## Src-like-adapter 2 (SLA2), Homo sapiens [Q9H6Q3]

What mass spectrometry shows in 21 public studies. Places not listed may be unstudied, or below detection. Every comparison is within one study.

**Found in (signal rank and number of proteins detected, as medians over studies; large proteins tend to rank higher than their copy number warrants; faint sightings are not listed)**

platelets  no. 1000 of 3300 (6 studies, 850 to 1700)
blood platelets  no. 1100 of 2600 (4 studies, 680 to 2200)
peripheral blood mononuclear cells  no. 3900 of 6500 (2 studies, 3600 to 4200)

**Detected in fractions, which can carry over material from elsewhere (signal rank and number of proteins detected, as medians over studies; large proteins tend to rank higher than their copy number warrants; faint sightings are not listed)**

blood plasma, depleted of abundant proteins  no. 870 of 3500 (2 studies, 620 to 1100)

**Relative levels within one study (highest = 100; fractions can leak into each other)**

COG-LL-332h cells 100, TALL-104 cells 77, BE-13 cells 74, ALL-SIL cells 62, down to SUP-B15 cells 9

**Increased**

1000 U interferon-beta vs vehicle at time point 7 — primary human CD4 T cells — 1.9-fold (n=4)
reconditioning with whole blood vs decellularized — tissue-engineered human veins — 2.3-fold (n=15)

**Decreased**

day 28 of neuronal differentiation vs undifferentiated iPSCs — human KOLF2.1J iPSCs differentiated into neurons in culture — 2.3-fold (n=5)
stimulation (anti-CD3/CD28, IL-12, IL-18, 18 h) vs IL-2 only — IL-2 expanded human MAIT cells isolated from blood and cultured — 1.9-fold (n=4)

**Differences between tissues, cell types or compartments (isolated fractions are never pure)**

membrane/organelle fraction vs cytosol, resting cells — Homo sapiens CD4+ T cells — 1.8-fold higher (n=3)
100,000 g pellet vs 10,000 g pellet — extracellular vesicles from conditioned medium of human Jurkat cells — 7.6-fold higher (n=3)

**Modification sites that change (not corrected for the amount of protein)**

S10 phosphorylation (Q9H6Q3): CRP-XL (10 µg/ml, 5 min) vs resting — washed blood platelets from healthy adult volunteers — 1.5-fold higher (n=5)
S238 phosphorylation (Q9H6Q3): CRP-XL (10 µg/ml, 5 min) vs resting — washed blood platelets from healthy adult volunteers — 2.7-fold higher (n=5)